# IGFBP7 Insulin like growth factor binding protein 7, Sus scrofa [F1RVH7]

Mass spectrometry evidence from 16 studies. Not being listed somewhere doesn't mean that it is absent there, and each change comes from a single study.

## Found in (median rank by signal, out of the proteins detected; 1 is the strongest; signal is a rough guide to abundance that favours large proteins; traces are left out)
- cerebrospinal fluid [#110 of 740 (1 study)]
- skeletal muscle [#380 of 780 (1 study)]
- glomerulus [#550 of 1400 (1 study)]
- artery [#780 of 2100 (1 study)]
- blood plasma [#680 of 1000 (1 study)]
- lung [#1600 of 4600 (1 study)]
- right atrium [#1900 of 5200 (1 study)]
- left atrium [#2100 of 5200 (1 study)]
- left ventricle [#2300 of 5000 (1 study)]
- lung upper lobe [#1900 of 2900 (1 study)]
- lung lower lobe [#2000 of 3200 (1 study)]
- anterior pituitary cells [#2900 of 6400 (1 study)]
- right ventricle [#2600 of 5000 (1 study)]
- pancreas [#3000 of 6500 (2 studies, 2300 to 3700)]
- lung [#3400 of 6100 (1 study)]
- granulosa cells [#3000 of 4300 (1 study)]
- liver [#3400 of 5600 (1 study)]
- endometrium [#3500 of 5100 (1 study)]
- pituitary gland [#3900 of 6400 (1 study)]